Tellurite resistance TerB family protein (PA3712) in Pseudomonas aeruginosa

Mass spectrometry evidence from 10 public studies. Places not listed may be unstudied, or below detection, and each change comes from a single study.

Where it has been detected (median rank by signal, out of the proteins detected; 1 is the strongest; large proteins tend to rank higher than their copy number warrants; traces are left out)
- cultured cells (Pseudomonas aeruginosa with Pseudomonas phage phiKZ): no. 740 of 3300 (1 study)
- cultured cells: no. 720 of 3100 (8 studies, middle half 380 to 910)
- cultured cells (Pseudomonas aeruginosa with Pseudomonas phage WCHPA-P1): no. 920 of 3400 (1 study)

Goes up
- hydrogen peroxide (2 h) vs untreated 2 h control, in Pseudomonas aeruginosa clinical isolate LESB58 grown in cation-adjusted Mueller-Hinton broth: 1.6-fold (n=4)

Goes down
- oxaborole-resistant mutant 10 vs wild type, in Pseudomonas aeruginosa cultured in LB medium to early stationary phase: 1.9-fold (n=4)

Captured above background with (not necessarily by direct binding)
- heme probe IW02 vs DMSO, in probe-labelled, biotin-enriched proteins from Pseudomonas aeruginosa PAO1 cells: 2.4-fold (n=4)
- 20 µM D3 probe enrichment vs DMSO, in streptavidin enrichments of D3 probe-labelled proteins from Pseudomonas aeruginosa PAO1 cells: 4.9-fold (n=4)
- 50 µM D3 probe enrichment vs DMSO, in streptavidin enrichments of D3 probe-labelled proteins from Pseudomonas aeruginosa PAO1 cells: 6.5-fold (n=4)
- 100 µM D3 probe enrichment vs DMSO, in streptavidin enrichments of D3 probe-labelled proteins from Pseudomonas aeruginosa PAO1 cells: 7.1-fold (n=4)
- 10 µM D3 probe enrichment vs DMSO, in streptavidin enrichments of D3 probe-labelled proteins from Pseudomonas aeruginosa PAO1 cells: 4.1-fold (n=4)